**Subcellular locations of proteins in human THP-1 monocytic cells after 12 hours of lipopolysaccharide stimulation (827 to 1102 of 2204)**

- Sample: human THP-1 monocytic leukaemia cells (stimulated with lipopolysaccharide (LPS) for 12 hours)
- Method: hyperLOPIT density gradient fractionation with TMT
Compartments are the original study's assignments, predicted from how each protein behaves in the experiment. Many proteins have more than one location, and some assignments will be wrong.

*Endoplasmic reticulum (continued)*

| gene | name | note |
| --- | --- | --- |
| SLC27A2 | Long-chain fatty acid transport protein 2 |  |
| SLC27A3 | Long-chain fatty acid transport protein 3 | UniProt gives mitochondrion |
| SLC27A4 | Long-chain fatty acid transport protein 4 |  |
| SLC33A1 | Acetyl-coenzyme A transporter 1 |  |
| SLC35E1 | Solute carrier family 35 member E1 |  |
| SLC39A7 | Zinc transporter SLC39A7 |  |
| SLC67A1 | Solute carrier family 67 member A1 | UniProt gives apical cell membrane |
| SLMAP | Sarcolemmal membrane-associated protein |  |
| SMCO4 | Single-pass membrane and coiled-coil domain-containing protein 4 |  |
| SND1 | Staphylococcal nuclease domain-containing protein 1 | UniProt gives cytoplasm and nucleus |
| SPCS2 | Signal peptidase complex subunit 2 |  |
| SPCS3 | Signal peptidase complex subunit 3 |  |
| SPTLC1 | Serine palmitoyltransferase 1 |  |
| SPTLC2 | Serine palmitoyltransferase 2 |  |
| SREBF2 | Sterol regulatory element-binding protein 2 |  |
| SRPRA | Signal recognition particle receptor subunit alpha |  |
| SRPRB | Signal recognition particle receptor subunit beta |  |
| SSR1 | Translocon-associated protein subunit alpha |  |
| SSR3 | Translocon-associated protein subunit gamma |  |
| SSR4 | Translocon-associated protein subunit delta |  |
| STIM1 | Stromal interaction molecule 1 |  |
| STING1 | Stimulator of interferon genes protein |  |
| STT3A | Dolichyl-diphosphooligosaccharide--protein glycosyltransferase subunit STT3A |  |
| STT3B | Dolichyl-diphosphooligosaccharide--protein glycosyltransferase subunit STT3B |  |
| STX17 | Syntaxin-17 |  |
| STX18 | Syntaxin-18 |  |
| STX5 | Syntaxin-5 |  |
| SUMF2 | Inactive C-alpha-formylglycine-generating enzyme 2 |  |
| SURF4 | Surfeit locus protein 4 |  |
| SYVN1 | E3 ubiquitin-protein ligase synoviolin |  |
| TAP1 | Antigen peptide transporter 1 |  |
| TAP2 | Antigen peptide transporter 2 |  |
| TAPBP | Tapasin |  |
| TAPT1 | Transmembrane anterior posterior transformation protein 1 homolog | UniProt gives cytoplasm and cytoskeleton |
| TBC1D20 | TBC1 domain family member 20 |  |
| TBL2 | Transducin beta-like protein 2 |  |
| TBXAS1 | Thromboxane-A synthase |  |
| TECR | Very-long-chain enoyl-CoA reductase |  |
| TEX2 | Testis-expressed protein 2 |  |
| TEX264 | Testis-expressed protein 264 |  |
| TGFB1 | Transforming growth factor beta-1 proprotein | UniProt gives secreted and extracellular space |
| THEM6 | Protein THEM6 | UniProt gives secreted |
| TICAM2 | TIR domain-containing adapter molecule 2 |  |
| TM9SF1 | Transmembrane 9 superfamily member 1 | UniProt gives lysosome and cytoplasmic vesicle |
| TM9SF3 | Transmembrane 9 superfamily member 3 |  |
| TMCO1 | Calcium load-activated calcium channel |  |
| TMED10 | Transmembrane emp24 domain-containing protein 10 |  |
| TMED2 | Transmembrane emp24 domain-containing protein 2 |  |
| TMED3 | Transmembrane emp24 domain-containing protein 3 |  |
| TMED4 | Transmembrane emp24 domain-containing protein 4 |  |
| TMED5 | Transmembrane emp24 domain-containing protein 5 |  |
| TMED9 | Transmembrane emp24 domain-containing protein 9 |  |
| TMEM109 | Voltage-gated monoatomic cation channel TMEM109 |  |
| TMEM120A | Transmembrane protein 120A |  |
| TMEM131 | Transmembrane protein 131 |  |
| TMEM165 | Putative divalent cation/proton antiporter TMEM165 | UniProt gives Golgi |
| TMEM205 | Transmembrane protein 205 |  |
| TMEM214 | Transmembrane protein 214 |  |
| TMEM33 | Transmembrane protein 33 |  |
| TMEM41A | Transmembrane protein 41A |  |
| TMEM43 | Transmembrane protein 43 |  |
| TMPPE | Transmembrane protein with metallophosphoesterase domain |  |
| TMT1B | Thiol S-methyltransferase TMT1B |  |
| TMX1 | Thioredoxin-related transmembrane protein 1 |  |
| TMX2 | Thioredoxin-related transmembrane protein 2 |  |
| TMX3 | Protein disulfide-isomerase TMX3 |  |
| TOR1A | Torsin-1A |  |
| TOR1AIP2 | Torsin-1A-interacting protein 2 |  |
| TOR1B | Torsin-1B |  |
| TOR4A | Torsin-4A |  |
| TRAF3IP3 | TRAF3-interacting JNK-activating modulator | UniProt gives cell membrane and Golgi |
| TRAM1 | Translocating chain-associated membrane protein 1 |  |
| TREX1 | Three-prime repair exonuclease 1 |  |
| TRIM13 | E3 ubiquitin-protein ligase TRIM13 |  |
| TRPM2 | Transient receptor potential cation channel subfamily M member 2 | UniProt gives cell membrane and perikaryon |
| TTC13 | Tetratricopeptide repeat protein 13 |  |
| TXNDC11 | Thioredoxin domain-containing protein 11 |  |
| TXNDC12 | Thioredoxin domain-containing protein 12 |  |
| TXNDC5 | Thioredoxin domain-containing protein 5 |  |
| UBE2G2 | Ubiquitin-conjugating enzyme E2 G2 |  |
| UBE2J1 | Ubiquitin-conjugating enzyme E2 J1 |  |
| UBXN4 | UBX domain-containing protein 4 |  |
| UFL1 | E3 UFM1-protein ligase 1 |  |
| UGGT1 | UDP-glucose:glycoprotein glucosyltransferase 1 |  |
| UNC93B1 | Protein unc-93 homolog B1 |  |
| USE1 | Vesicle transport protein USE1 |  |
| USP33 | Ubiquitin carboxyl-terminal hydrolase 33 | UniProt gives cytoplasm and perinuclear region |
| UXS1 | UDP-glucuronic acid decarboxylase 1 | UniProt gives Golgi |
| VAPA | Vesicle-associated membrane protein-associated protein A |  |
| VAPB | Vesicle-associated membrane protein-associated protein B/C |  |
| VKORC1 | Vitamin K epoxide reductase complex subunit 1 |  |
| VMA12 | Vacuolar ATPase assembly protein VMA12 |  |
| ZMPSTE24 | CAAX prenyl protease 1 homolog |  |

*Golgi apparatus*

| symbol | protein | note |
| --- | --- | --- |
| ADAMTS2 | A disintegrin and metalloproteinase with thrombospondin motifs 2 | UniProt gives secreted and extracellular space |
| ATP2C1 | Calcium-transporting ATPase type 2C member 1 |  |
| B3GALT6 | Beta-1,3-galactosyltransferase 6 |  |
| B3GAT3 | Galactosylgalactosylxylosylprotein 3-beta-glucuronosyltransferase 3 |  |
| BPNT2 | Golgi-resident adenosine 3',5'-bisphosphate 3'-phosphatase |  |
| CHPF2 | Chondroitin sulfate glucuronyltransferase |  |
| CHSY1 | Chondroitin sulfate synthase 1 |  |
| CRACR2A | EF-hand calcium-binding domain-containing protein 4B |  |
| DIPK2A | Divergent protein kinase domain 2A |  |
| EBAG9 | Receptor-binding cancer antigen expressed on SiSo cells |  |
| EXOC3 | Exocyst complex component 3 |  |
| FAM20B | Glycosaminoglycan xylosylkinase |  |
| FUT4 | Alpha-(1,3)-fucosyltransferase 4 |  |
| FUT8 | Alpha-(1,6)-fucosyltransferase |  |
| GALNT1 | Polypeptide N-acetylgalactosaminyltransferase 1 |  |
| GALNT2 | Polypeptide N-acetylgalactosaminyltransferase 2 |  |
| GALNT7 | N-acetylgalactosaminyltransferase 7 |  |
| GLG1 | Golgi apparatus protein 1 |  |
| GOLGA5 | Golgin subfamily A member 5 |  |
| GOLIM4 | Golgi integral membrane protein 4 |  |
| GOLM1 | Golgi membrane protein 1 |  |
| GOLPH3 | Golgi phosphoprotein 3 |  |
| GOLT1B | Vesicle transport protein GOT1B |  |
| GOSR1 | Golgi SNAP receptor complex member 1 |  |
| HS2ST1 | Heparan sulfate 2-O-sulfotransferase 1 |  |
| MAN1A1 | Mannosyl-oligosaccharide 1,2-alpha-mannosidase IA |  |
| MAN1A2 | Mannosyl-oligosaccharide 1,2-alpha-mannosidase IB |  |
| MAN2A1 | Alpha-mannosidase 2 |  |
| MGAT1 | Alpha-1,3-mannosyl-glycoprotein 2-beta-N-acetylglucosaminyltransferase |  |
| MGAT2 | Alpha-1,6-mannosyl-glycoprotein 2-beta-N-acetylglucosaminyltransferase |  |
| PNKD | Probable thioesterase PNKD |  |
| QSOX1 | Sulfhydryl oxidase 1 |  |
| SLC30A7 | Zinc transporter 7 |  |
| SLC35B2 | Adenosine 3'-phospho 5'-phosphosulfate transporter 1 |  |
| SLC38A10 | Solute carrier family 38 member 10 |  |
| ST3GAL1 | CMP-N-acetylneuraminate-beta-galactosamide-alpha-2,3-sialyltransferase 1 |  |
| THBS1 | Thrombospondin-1 | UniProt gives secreted and cell surface |
| TM9SF4 | Transmembrane 9 superfamily member 4 |  |
| TPST2 | Protein-tyrosine sulfotransferase 2 |  |
| YIPF3 | Protein YIPF3 |  |
| YIPF6 | Protein YIPF6 |  |
| ZDHHC13 | Palmitoyltransferase ZDHHC13 |  |
| ZFPL1 | Zinc finger protein-like 1 |  |

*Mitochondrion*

| symbol | protein name |
| --- | --- |
| AARS2 | Alanine--tRNA ligase, mitochondrial |
| ABCB10 | ATP-binding cassette sub-family B member 10, mitochondrial |
| ABCB7 | Iron-sulfur clusters transporter ABCB7, mitochondrial |
| ABCB8 | Mitochondrial potassium channel ATP-binding subunit |
| ABHD10 | Palmitoyl-protein thioesterase ABHD10, mitochondrial |
| ABHD11 | sn-1-specific diacylglycerol lipase ABHD11 |
| ACAA2 | 3-ketoacyl-CoA thiolase, mitochondrial |
| ACAD8 | Isobutyryl-CoA dehydrogenase, mitochondrial |
| ACAD9 | Complex I assembly factor ACAD9, mitochondrial |
| ACADM | Medium-chain specific acyl-CoA dehydrogenase, mitochondrial |
| ACADS | Short-chain specific acyl-CoA dehydrogenase, mitochondrial |
| ACADSB | Short/branched chain specific acyl-CoA dehydrogenase, mitochondrial |
| ACADVL | Very long-chain specific acyl-CoA dehydrogenase, mitochondrial |
| ACAT1 | Acetyl-CoA acetyltransferase, mitochondrial |
| ACO2 | Aconitate hydratase, mitochondrial |
| ACOT13 | Acyl-coenzyme A thioesterase 13 |
| ACOT9 | Acyl-coenzyme A thioesterase 9, mitochondrial |
| ACSF2 | Medium-chain acyl-CoA ligase ACSF2, mitochondrial |
| ACSF3 | Malonate--CoA ligase ACSF3, mitochondrial |
| AFG3L2 | Mitochondrial inner membrane m-AAA protease component AFG3L2 |
| AGK | Acylglycerol kinase, mitochondrial |
| AGMAT | Guanidino acid hydrolase, mitochondrial |
| AGPAT5 | 1-acyl-sn-glycerol-3-phosphate acyltransferase epsilon |
| AIFM1 | Apoptosis-inducing factor 1, mitochondrial |
| AK2 | Adenylate kinase 2, mitochondrial |
| AK3 | GTP:AMP phosphotransferase AK3, mitochondrial |
| AK4 | Adenylate kinase 4, mitochondrial |
| AKAP1 | A-kinase anchor protein 1, mitochondrial |
| ALAS1 | 5-aminolevulinate synthase, non-specific, mitochondrial |
| ALDH1B1 | Aldehyde dehydrogenase X, mitochondrial |
| ALDH1L2 | Mitochondrial 10-formyltetrahydrofolate dehydrogenase |
| ALDH2 | Aldehyde dehydrogenase, mitochondrial |
| ALDH4A1 | Delta-1-pyrroline-5-carboxylate dehydrogenase, mitochondrial |
| ALDH5A1 | Succinate-semialdehyde dehydrogenase, mitochondrial |
| ALDH6A1 | Methylmalonate-semialdehyde/malonate-semialdehyde dehydrogenase [acylating], mitochondrial |
| APOO | MICOS complex subunit MIC26 |
| APOOL | MICOS complex subunit MIC27 |
| ARMC1 | Armadillo repeat-containing protein 1 |
| ATAD3A | ATPase family AAA domain-containing protein 3A |
| ATP5F1A | ATP synthase F(1) complex subunit alpha, mitochondrial |
| ATP5F1B | ATP synthase F(1) complex subunit beta, mitochondrial |
| ATP5IF1 | ATPase inhibitor, mitochondrial |
| ATP5MG | ATP synthase F(0) complex subunit g, mitochondrial |
| ATP5MJ | ATP synthase F(0) complex subunit j, mitochondrial |
| ATP5MK | ATP synthase F(0) complex subunit k, mitochondrial |
| ATP5PB | ATP synthase peripheral stalk subunit b, mitochondrial |
| ATP5PD | ATP synthase peripheral stalk subunit d, mitochondrial |
| ATP5PF | ATP synthase peripheral stalk subunit F6, mitochondrial |
| ATP5PO | ATP synthase peripheral stalk subunit OSCP, mitochondrial |
| ATPAF1 | ATP synthase mitochondrial F1 complex assembly factor 1 |
| BAK1 | Bcl-2 homologous antagonist/killer |
| BCAT2 | Branched-chain-amino-acid aminotransferase, mitochondrial |
| BCKDHA | 2-oxoisovalerate dehydrogenase subunit alpha, mitochondrial |
| BCKDHB | 2-oxoisovalerate dehydrogenase subunit beta, mitochondrial |
| BCKDK | Branched-chain alpha-ketoacid dehydrogenase kinase |
| BCS1L | Mitochondrial chaperone BCS1 |
| BDH1 | D-beta-hydroxybutyrate dehydrogenase, mitochondrial |
| C1QBP | Complement component 1 Q subcomponent-binding protein, mitochondrial |
| C8orf82 | UPF0598 protein C8orf82 |
| CARD19 | Caspase recruitment domain-containing protein 19 |
| CARS2 | Probable cysteine--tRNA ligase, mitochondrial |
| CCDC51 | Mitochondrial potassium channel |
| CHCHD3 | MICOS complex subunit MIC19 |
| CHCHD7 | Coiled-coil-helix-coiled-coil-helix domain-containing protein 7 |
| CISD1 | CDGSH iron-sulfur domain-containing protein 1 |
| CISD3 | CDGSH iron-sulfur domain-containing protein 3, mitochondrial |
| CLPB | Mitochondrial disaggregase |
| CLPP | ATP-dependent Clp protease proteolytic subunit, mitochondrial |
| CLPX | ATP-dependent clpX-like chaperone, mitochondrial |
| CLYBL | Citramalyl-CoA lyase, mitochondrial |
| CMC2 | COX assembly mitochondrial protein 2 homolog |
| COA3 | Cytochrome c oxidase assembly factor 3 homolog, mitochondrial |
| COA4 | Cytochrome c oxidase assembly factor 4 homolog, mitochondrial |
| COA6 | Cytochrome c oxidase assembly factor 6 homolog |
| COA7 | Cytochrome c oxidase assembly factor 7 |
| COQ3 | Ubiquinone biosynthesis O-methyltransferase, mitochondrial |
| COQ6 | Ubiquinone biosynthesis monooxygenase COQ6, mitochondrial |
| COQ7 | NADPH-dependent 3-demethoxyubiquinone 3-hydroxylase, mitochondrial |
| COQ8A | Atypical kinase COQ8A, mitochondrial |
| COQ8B | Atypical kinase COQ8B, mitochondrial |
| COQ9 | Ubiquinone biosynthesis protein COQ9, mitochondrial |
| COX4I1 | Cytochrome c oxidase subunit 4 isoform 1, mitochondrial |
| COX5A | Cytochrome c oxidase subunit 5A, mitochondrial |
| COX5B | Cytochrome c oxidase subunit 5B, mitochondrial |
| COX6B1 | Cytochrome c oxidase subunit 6B1 |
| COX6C | Cytochrome c oxidase subunit 6C |
| CPOX | Oxygen-dependent coproporphyrinogen-III oxidase, mitochondrial |
| CPT2 | Carnitine O-palmitoyltransferase 2, mitochondrial |
| CRAT | Carnitine O-acetyltransferase |
| CS | Citrate synthase, mitochondrial |
| CYC1 | Cytochrome c1, heme protein, mitochondrial |
| CYCS | Cytochrome c |
| DAP3 | Small ribosomal subunit protein mS29 |
| DARS2 | Aspartate--tRNA ligase, mitochondrial |
| DBT | Lipoamide acyltransferase component of branched-chain alpha-keto acid dehydrogenase complex, mitochondrial |
| DDX28 | Probable ATP-dependent RNA helicase DDX28 |
| DECR1 | 2,4-dienoyl-CoA reductase [(3E)-enoyl-CoA-producing], mitochondrial |
| DGLUCY | D-glutamate cyclase, mitochondrial |
| DGUOK | Deoxyguanosine kinase, mitochondrial |
| DHODH | Dihydroorotate dehydrogenase (quinone), mitochondrial |
| DHTKD1 | 2-oxoadipate dehydrogenase complex component E1 |
| DIABLO | Diablo IAP-binding mitochondrial protein |
| DLAT | Dihydrolipoyllysine-residue acetyltransferase component of pyruvate dehydrogenase complex, mitochondrial |
| DLD | Dihydrolipoyl dehydrogenase, mitochondrial |
| DLST | Dihydrolipoyllysine-residue succinyltransferase component of 2-oxoglutarate dehydrogenase complex, mitochondrial |
| DMAC2 | Distal membrane-arm assembly complex protein 2 |
| DNAJC11 | DnaJ homolog subfamily C member 11 |
| DNAJC19 | Mitochondrial import inner membrane translocase subunit TIM14 |
| ECH1 | Delta(3,5)-Delta(2,4)-dienoyl-CoA isomerase, mitochondrial |
| ECHDC2 | Enoyl-CoA hydratase domain-containing protein 2, mitochondrial |
| ECHS1 | Enoyl-CoA hydratase, mitochondrial |
| ECI1 | Enoyl-CoA delta isomerase 1, mitochondrial |
| ECI2 | Enoyl-CoA delta isomerase 2 |
| ECSIT | Evolutionarily conserved signaling intermediate in Toll pathway, mitochondrial |
| ERAL1 | GTPase Era, mitochondrial |
| ETFA | Electron transfer flavoprotein subunit alpha, mitochondrial |
| ETFB | Electron transfer flavoprotein subunit beta |
| ETFDH | Electron transfer flavoprotein-ubiquinone oxidoreductase, mitochondrial |
| ETHE1 | Persulfide dioxygenase ETHE1, mitochondrial |
| EXD2 | Exonuclease 3'-5' domain-containing protein 2 |
| FAM136A | Protein FAM136A |
| FAM162A | Protein FAM162A |
| FASTKD1 | FAST kinase domain-containing protein 1, mitochondrial |
| FASTKD2 | FAST kinase domain-containing protein 2, mitochondrial |
| FASTKD5 | FAST kinase domain-containing protein 5, mitochondrial |
| FECH | Ferrochelatase, mitochondrial |
| FOXRED1 | FAD-dependent oxidoreductase domain-containing protein 1 |
| FUNDC2 | FUN14 domain-containing protein 2 |
| FXN | Frataxin, mitochondrial |
| GADD45GIP1 | Large ribosomal subunit protein mL64 |
| GATB | Glutamyl-tRNA(Gln) amidotransferase subunit B, mitochondrial |
| GATC | Glutamyl-tRNA(Gln) amidotransferase subunit C, mitochondrial |
| GATD3 | Glutamine amidotransferase-like class 1 domain-containing protein 3, mitochondrial |
| GATM | Glycine amidinotransferase, mitochondrial |
| GCDH | Glutaryl-CoA dehydrogenase, mitochondrial |
| GCSH | Glycine cleavage system H protein, mitochondrial |
| GFER | FAD-linked sulfhydryl oxidase ALR |
| GFM1 | Elongation factor G, mitochondrial |
| GFM2 | Ribosome-releasing factor 2, mitochondrial |
| GHITM | Growth hormone-inducible transmembrane protein |